## LOC100157391 Mitochondrial import inner membrane translocase subunit TIM23, Sus scrofa

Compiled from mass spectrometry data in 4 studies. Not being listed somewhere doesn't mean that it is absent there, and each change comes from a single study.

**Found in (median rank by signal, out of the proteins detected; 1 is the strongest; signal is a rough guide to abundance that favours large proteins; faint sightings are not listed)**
• duodenum: no. 1400 of 3500 (1 study)
• pancreas: no. 2100 of 6000 (1 study)
• liver: no. 2200 of 5600 (1 study)
• ileum: no. 1700 of 3300 (1 study)
• lung: no. 3500 of 6100 (1 study)